# SLC22A6, Solute carrier family 22 member 6 in Homo sapiens

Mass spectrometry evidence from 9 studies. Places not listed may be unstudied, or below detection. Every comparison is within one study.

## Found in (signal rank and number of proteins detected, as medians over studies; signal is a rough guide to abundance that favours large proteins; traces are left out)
kidney cortex  rank 1000 of 4600 (2 studies, 970 to 1000)
kidney tubulointerstitium  rank 1700 of 6800 (1 study)
kidney  rank 1300 of 3900 (5 studies, 920 to 1600)
kidney tubules  rank 1600 of 5000 (1 study)

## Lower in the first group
adjacent non-tumour kidney tissue from patients with chromophobe renal cell carcinoma; chromophobe renal cell carcinoma tumour vs adjacent healthy kidney tissue: quantified only in healthy kidney (n=10)